# Changes in SUMO2/3-associated chromatin proteins of human BLaER1 cells at 24 h versus before induction of transdifferentiation

BLaER1 cells are human B-leukemia cells in which an estradiol-responsive CEBPA-estrogen receptor fusion can be switched on. With IL-3 and CSF-1, this converts the cells into macrophage-like cells over several days. Chromatin-associated proteins linked to SUMO2/3 were immunoprecipitated after crosslinking (RIME) before induction and 24 h after it, and the two time points were compared.

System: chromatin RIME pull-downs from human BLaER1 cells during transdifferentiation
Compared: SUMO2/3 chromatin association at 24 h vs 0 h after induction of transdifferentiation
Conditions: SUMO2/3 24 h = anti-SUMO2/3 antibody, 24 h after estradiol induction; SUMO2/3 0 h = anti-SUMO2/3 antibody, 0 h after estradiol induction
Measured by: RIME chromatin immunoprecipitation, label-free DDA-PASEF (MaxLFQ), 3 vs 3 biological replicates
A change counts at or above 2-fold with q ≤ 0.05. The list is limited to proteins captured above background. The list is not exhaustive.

Of 1302 proteins tested, 8 were higher and 6 lower in “SUMO2/3 24 h” than in “SUMO2/3 0 h”.

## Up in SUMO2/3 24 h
CEBPA; 15×, 3/3 agree
CBX4; 4.3×, 3/3 agree
NCOA2; 3.3×, 3/3 agree
NCOA3; 3.3×, 3/3 agree
ETV6; 2.3×, 3/3 agree
FAM111A; 2.2×, 3/3 agree
SP100; 2.1×, 3/3 agree

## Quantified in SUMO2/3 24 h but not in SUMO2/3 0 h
TRIR; 3/3 replicates

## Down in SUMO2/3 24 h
LEF1; 3×, 3/3 agree
ERG; 2.3×, 3/3 agree
IRF4; 2.2×, 3/3 agree
PBX1; 2.2×, 3/3 agree
EBF1; 2.1×, 3/3 agree
ARID5B; 2×, 3/3 agree

The lower side is made up of B-lineage and lymphoid transcription factors: EBF1, LEF1, PBX1, IRF4, ERG and ARID5B. This fits the early loss of B-cell identity during conversion. On the higher side are CEBPA, likely mostly the induced fusion, the coactivators NCOA2 and NCOA3, which may partly be recruited through the estrogen receptor domain, the SUMO ligase CBX4, and the PML-body protein SP100.